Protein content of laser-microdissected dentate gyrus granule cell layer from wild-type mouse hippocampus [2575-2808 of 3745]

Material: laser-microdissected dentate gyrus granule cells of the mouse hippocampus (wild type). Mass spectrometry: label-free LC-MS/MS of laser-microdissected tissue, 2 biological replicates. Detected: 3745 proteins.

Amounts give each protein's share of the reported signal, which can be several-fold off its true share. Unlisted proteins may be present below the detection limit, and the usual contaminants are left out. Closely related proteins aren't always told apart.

Symbol	Description	Abundance (ppm)	Detected in
G6pdx	Glucose-6-phosphate 1-dehydrogenase X	37	2/2
Tomm5	Mitochondrial import receptor subunit TOM5 homolog	37	1/2
Endod1	Endonuclease domain-containing 1 protein	37	2/2
Itm2b	Integral membrane protein 2B	37	2/2
Aktip	AKT-interacting protein	37	2/2
Q91V76	Ester hydrolase C11orf54 homolog	37	2/2
Rbm12b2	RNA-binding protein 12B-B	37	2/2
Brsk1	Serine/threonine-protein kinase BRSK1	37	2/2
Mef2c	Myocyte-specific enhancer factor 2C	37	1/2
Ttc1	Tetratricopeptide repeat protein 1	37	2/2
Nup43	Nucleoporin Nup43	37	1/2
Mag	Myelin-associated glycoprotein	37	2/2
Pepd	Xaa-Pro dipeptidase	37	2/2
Lamp2	Lysosome-associated membrane glycoprotein 2	37	2/2
Rab11fip2	Rab11 family-interacting protein 2	37	2/2
Sacs	Sacsin	37	2/2
Dpm1	Dolichol-phosphate mannosyltransferase subunit 1	37	2/2
Polr2g	DNA-directed RNA polymerase II subunit RPB7	37	2/2
Alad	Delta-aminolevulinic acid dehydratase	37	2/2
Uck1	Uridine-cytidine kinase 1	37	2/2
Spag7	Sperm-associated antigen 7	36	2/2
Plekhg5	Pleckstrin homology domain-containing family G member 5	36	2/2
Acyp2	Acylphosphatase-2	36	2/2
Snx5	Sorting nexin-5	36	2/2
Ccdc43	Coiled-coil domain-containing protein 43	36	2/2
Stxbp5l	Syntaxin-binding protein 5-like	36	2/2
Impdh2	Inosine-5'-monophosphate dehydrogenase 2	36	2/2
Srgap2	SLIT-ROBO Rho GTPase-activating protein 2	36	2/2
Abhd14b	Putative protein-lysine deacylase ABHD14B	36	2/2
Mark1	Serine/threonine-protein kinase MARK1	36	2/2
Vps53	Vacuolar protein sorting-associated protein 53 homolog	36	2/2
Ap3s2	AP-3 complex subunit sigma-2	36	1/2
Golm2	Protein GOLM2	36	2/2
Washc5	WASH complex subunit 5	36	2/2
Bax	Apoptosis regulator BAX	36	2/2
Tigar	Fructose-2,6-bisphosphatase TIGAR	36	2/2
Ric8a	Chaperone Ric-8A	36	2/2
Gstz1	Maleylacetoacetate isomerase	36	2/2
Ssbp1	Single-stranded DNA-binding protein, mitochondrial	36	2/2
Atf2	Cyclic AMP-dependent transcription factor ATF-2	36	2/2
Vps50	Syndetin	36	2/2
Mtmr2	Phosphatidylinositol-3,5-bisphosphate 3-phosphatase MTMR2	36	2/2
Pak3	Serine/threonine-protein kinase PAK 3	36	2/2
Vwa5a	von Willebrand factor A domain-containing protein 5A	36	2/2
Stag2	Cohesin subunit SA-2	36	2/2
Rims1	Regulating synaptic membrane exocytosis protein 1	36	2/2
Macrod2	ADP-ribose glycohydrolase MACROD2	36	2/2
Rbx1	E3 ubiquitin-protein ligase RBX1	36	1/2
Psd	PH and SEC7 domain-containing protein 1	36	2/2
Vps11	Vacuolar protein sorting-associated protein 11 homolog	36	2/2
Elp3	Elongator complex protein 3	36	2/2
Mettl26	Methyltransferase-like 26	36	2/2
Echdc1	Ethylmalonyl-CoA decarboxylase	36	2/2
Itm2c	Integral membrane protein 2C	36	1/2
Pgam5	Serine/threonine-protein phosphatase PGAM5, mitochondrial	35	2/2
Dnajb4	DnaJ homolog subfamily B member 4	35	2/2
Lrrfip2	Leucine-rich repeat flightless-interacting protein 2	35	2/2
Sdf2	Stromal cell-derived factor 2	35	2/2
Camk4	Calcium/calmodulin-dependent protein kinase type IV	35	2/2
Exoc5	Exocyst complex component 5	35	2/2
Kif3a	Kinesin-like protein KIF3A	35	2/2
Shank2	SH3 and multiple ankyrin repeat domains protein 2	35	2/2
Clstn1	Calsyntenin-1	35	2/2
Stim1	Stromal interaction molecule 1	35	2/2
Tbrg4	FAST kinase domain-containing protein 4	35	2/2
Nol3	Nucleolar protein 3	35	2/2
Ilkap	Integrin-linked kinase-associated serine/threonine phosphatase 2C	35	2/2
Ddx50	ATP-dependent RNA helicase DDX50	35	1/2
Rabl6	Rab-like protein 6	35	2/2
Rapgef4	Rap guanine nucleotide exchange factor 4	35	2/2
Trmt6	tRNA (adenine(58)-N(1))-methyltransferase non-catalytic subunit TRM6	35	2/2
Rnf2	E3 ubiquitin-protein ligase RING2	35	2/2
Nudt11/Nudt10	Diphosphoinositol polyphosphate phosphohydrolase 3-beta	35	2/2
Clasp1	CLIP-associating protein 1	35	2/2
Txnl4a	Thioredoxin-like protein 4A	35	2/2
Vma21	Vacuolar ATPase assembly integral membrane protein Vma21	35	1/2
Nudcd3	NudC domain-containing protein 3	35	2/2
Crat	Carnitine O-acetyltransferase	35	2/2
Cit	Citron Rho-interacting kinase	35	2/2
Slc25a51	Mitochondrial nicotinamide adenine dinucleotide transporter SLC25A51	35	2/2
Kcnd2	A-type voltage-gated potassium channel KCND2	35	2/2
Mblac2	Acyl-coenzyme A thioesterase MBLAC2	35	2/2
Vps16	Vacuolar protein sorting-associated protein 16 homolog	35	2/2
Pitrm1	Presequence protease, mitochondrial	34	2/2
Erlec1	Endoplasmic reticulum lectin 1	34	2/2
Nmral1	NmrA-like family domain-containing protein 1	34	2/2
Asphd2	Aspartate beta-hydroxylase domain-containing protein 2	34	2/2
Ttc7b	Tetratricopeptide repeat protein 7B	34	2/2
IntS13	Integrator complex subunit 13	34	2/2
Dnajb2	DnaJ homolog subfamily B member 2	34	2/2
Paip1	Polyadenylate-binding protein-interacting protein 1	34	2/2
Abcb11	Bile salt export pump	34	1/2
Jph3	Junctophilin-3	34	2/2
Fgb	Fibrinogen beta chain	34	2/2
Gpc4	Glypican-4	34	2/2
Wac	WW domain-containing adapter protein with coiled-coil	34	2/2
Map7	Ensconsin	34	2/2
Ociad1	OCIA domain-containing protein 1	34	2/2
Dmac2l	ATP synthase subunit s, mitochondrial	34	1/2
Gcdh	Glutaryl-CoA dehydrogenase, mitochondrial	34	2/2
Camkk2	Calcium/calmodulin-dependent protein kinase kinase 2	34	2/2
Braf	Serine/threonine-protein kinase B-raf	34	2/2
Thoc6	THO complex subunit 6 homolog	34	2/2
Phf5a	PHD finger-like domain-containing protein 5A	34	2/2
Hnmt	Histamine N-methyltransferase	34	2/2
Maip1	m-AAA protease-interacting protein 1, mitochondrial	34	2/2
Acsl4	Long-chain-fatty-acid--CoA ligase 4	34	2/2
Yy1	Transcriptional repressor protein YY1	34	2/2
Slit1	Slit homolog 1 protein	34	2/2
Stau2	Double-stranded RNA-binding protein Staufen homolog 2	34	2/2
Khdrbs3	KH domain-containing, RNA-binding, signal transduction-associated protein 3	34	2/2
Afdn	Afadin	34	2/2
Oxsr1	Serine/threonine-protein kinase OSR1	34	2/2
Egfr	Epidermal growth factor receptor	34	1/2
Cdc16	Cell division cycle protein 16 homolog	34	2/2
Sncg	Gamma-synuclein	34	1/2
Jakmip3	Janus kinase and microtubule-interacting protein 3	34	1/2
Tmco1	Calcium load-activated calcium channel	34	2/2
Tomm40	Mitochondrial import receptor subunit TOM40 homolog	34	2/2
Acot11	Acyl-coenzyme A thioesterase 11	34	2/2
Commd2	COMM domain-containing protein 2	33	2/2
Cnot3	CCR4-NOT transcription complex subunit 3	33	1/2
Sdcbp	Syntenin-1	33	2/2
Pdlim5	PDZ and LIM domain protein 5	33	2/2
Gldc	Glycine dehydrogenase (decarboxylating), mitochondrial	33	2/2
Rsl1d1	Ribosomal L1 domain-containing protein 1	33	2/2
Pex19	Peroxisomal biogenesis factor 19	33	2/2
Mpp1	55 kDa erythrocyte membrane protein	33	2/2
Chmp2a	Charged multivesicular body protein 2a	33	2/2
Agfg2	Arf-GAP domain and FG repeat-containing protein 2	33	1/2
Pml	Protein PML	33	2/2
Acbd6	Acyl-CoA-binding domain-containing protein 6	33	2/2
Lrrc4b	Leucine-rich repeat-containing protein 4B	33	2/2
Ccdc136	Coiled-coil domain-containing protein 136	33	2/2
Ap3b1	AP-3 complex subunit beta-1	33	2/2
Ddx3y	ATP-dependent RNA helicase DDX3Y	33	2/2
Ppp6r2	Serine/threonine-protein phosphatase 6 regulatory subunit 2	33	2/2
Gde1	Glycerophosphodiester phosphodiesterase 1	33	2/2
Tmem65	Transmembrane protein 65	33	2/2
Aqr	RNA helicase aquarius	33	2/2
Calcoco1	Calcium-binding and coiled-coil domain-containing protein 1	33	2/2
Fahd2a	Oxaloacetate tautomerase Fahd2a, mitochondrial	33	2/2
Mbnl2/Mbnl1	Muscleblind-like protein 2	33	2/2
Rab3gap2	Rab3 GTPase-activating protein non-catalytic subunit	33	2/2
Nfs1	Cysteine desulfurase	33	2/2
Rap1gap2	Rap1 GTPase-activating protein 2	33	2/2
Exosc7	Exosome complex exonuclease RRP42	33	2/2
Micos10	MICOS complex subunit Mic10	33	2/2
Gmppb	Mannose-1-phosphate guanylyltransferase catalytic subunit beta	33	2/2
Wdr48	WD repeat-containing protein 48	33	2/2
Osgep	tRNA N6-adenosine threonylcarbamoyltransferase	33	2/2
Diras1	GTP-binding protein Di-Ras1	33	2/2
Suclg2	Succinate--CoA ligase [GDP-forming] subunit beta, mitochondrial	33	2/2
Flad1	FAD synthase	33	2/2
Coq8a	Atypical kinase COQ8A, mitochondrial	33	2/2
Skt	Sickle tail protein	33	2/2
Prodh	Proline dehydrogenase 1, mitochondrial	32	2/2
Clptm1	Putative lipid scramblase CLPTM1	32	2/2
Tjp1	Tight junction protein 1	32	2/2
Cyth1	Cytohesin-1	32	2/2
Bola1	BolA-like protein 1	32	2/2
Thoc5	THO complex subunit 5 homolog	32	2/2
Irgq	Immunity-related GTPase family Q protein	32	2/2
Polr2l	DNA-directed RNA polymerases I, II, and III subunit RPABC5	32	2/2
Tbl1xr1	F-box-like/WD repeat-containing protein TBL1XR1	32	2/2
Nol9	Polynucleotide 5'-hydroxyl-kinase NOL9	32	2/2
Pik3r4	Phosphoinositide 3-kinase regulatory subunit 4	32	2/2
Fam120b	Constitutive coactivator of peroxisome proliferator-activated receptor gamma	32	2/2
Qrich1	Transcriptional regulator QRICH1	32	2/2
Gsk3a	Glycogen synthase kinase-3 alpha	32	2/2
Zc3h15	Zinc finger CCCH domain-containing protein 15	32	2/2
Lsm14b	Protein LSM14 homolog B	32	2/2
Borcs5	BLOC-1-related complex subunit 5	32	2/2
Fam120c	Constitutive coactivator of PPAR-gamma-like protein 2	32	2/2
Kcnj6	G protein-activated inward rectifier potassium channel 2	32	1/2
Sec11c	Signal peptidase complex catalytic subunit SEC11C	32	2/2
Tcf20	Transcription factor 20	32	2/2
Zmpste24	CAAX prenyl protease 1 homolog	32	2/2
Ubp1	Upstream-binding protein 1	32	2/2
Ahctf1	Protein ELYS	32	2/2
Pcdhga4	Protocadherin gamma-A4	32	2/2
Gng4	Guanine nucleotide-binding protein G(I)/G(S)/G(O) subunit gamma-4	32	1/2
Rptor	Regulatory-associated protein of mTOR	32	2/2
Serpina3k	Serine protease inhibitor A3K	32	2/2
Cdc42bpa	Serine/threonine-protein kinase MRCK alpha	31	2/2
Tsfm	Elongation factor Ts, mitochondrial	31	2/2
Tom1	Target of Myb1 membrane trafficking protein	31	2/2
Ankfy1	Rabankyrin-5	31	2/2
Mycbp2	E3 ubiquitin-protein ligase MYCBP2	31	2/2
Pcnp	PEST proteolytic signal-containing nuclear protein	31	2/2
Agpat1	1-acyl-sn-glycerol-3-phosphate acyltransferase alpha	31	2/2
Ubfd1	Ubiquitin domain-containing protein UBFD1	31	2/2
Csnk1e	Casein kinase I isoform epsilon	31	2/2
Clcn3	H(+)/Cl(-) exchange transporter 3	31	2/2
Sik3	Serine/threonine-protein kinase SIK3	31	2/2
Cryzl1	Quinone oxidoreductase-like protein 1	31	2/2
Adar	Double-stranded RNA-specific adenosine deaminase	31	2/2
C2cd4c	C2 calcium-dependent domain-containing protein 4C	31	2/2
Limd2	LIM domain-containing protein 2	31	2/2
Urod	Uroporphyrinogen decarboxylase	31	2/2
Arhgap44	Rho GTPase-activating protein 44	31	2/2
Fam114a2	Protein FAM114A2	31	2/2
Nrgn	Neurogranin	31	1/2
Erlin1	Erlin-1	31	2/2
Pex5l	PEX5-related protein	31	2/2
Ide	Insulin-degrading enzyme	31	2/2
Psme3ip1	PSME3-interacting protein	31	2/2
Fxr2	RNA-binding protein FXR2	31	2/2
Slc6a7	Sodium-dependent proline transporter	31	2/2
Sh3kbp1	SH3 domain-containing kinase-binding protein 1	31	2/2
Chn1	N-chimaerin	31	2/2
Galnt17	Polypeptide N-acetylgalactosaminyltransferase 17	31	2/2
Ankmy2	Ankyrin repeat and MYND domain-containing protein 2	31	2/2
Bltp3b	Bridge-like lipid transfer protein family member 3B	31	1/2
Pla2g15	Lysosomal phospholipase A and acyltransferase	31	2/2
Zbtb8os	Protein archease	31	2/2
Vcpip1	Deubiquitinating protein VCPIP1	31	2/2
Vamp7	Vesicle-associated membrane protein 7	31	2/2
Pten	Phosphatidylinositol 3,4,5-trisphosphate 3-phosphatase and dual-specificity protein phosphatase PTEN	31	2/2
Cyb5r1	NADH-cytochrome b5 reductase 1	31	2/2
Pcyt2	Ethanolamine-phosphate cytidylyltransferase	31	2/2
Pbrm1	Protein polybromo-1	31	2/2
Cacna1e	Voltage-dependent R-type calcium channel subunit alpha-1E	31	2/2
Ankrd17	Ankyrin repeat domain-containing protein 17	31	2/2
Larp1	La-related protein 1	31	2/2
Armc8	Armadillo repeat-containing protein 8	30	2/2
Safb2	Scaffold attachment factor B2	30	2/2
Acbd3	Golgi resident protein GCP60	30	2/2
Atp2c1	Calcium-transporting ATPase type 2C member 1	30	2/2
Apbb1	Amyloid beta precursor protein binding family B member 1	30	2/2
Akap7	A-kinase anchor protein 7 isoform gamma	30	2/2
Map1s	Microtubule-associated protein 1S	30	2/2
Ppp4r2	Serine/threonine-protein phosphatase 4 regulatory subunit 2	30	2/2
Ndufaf2	NADH dehydrogenase [ubiquinone] 1 alpha subcomplex assembly factor 2	30	2/2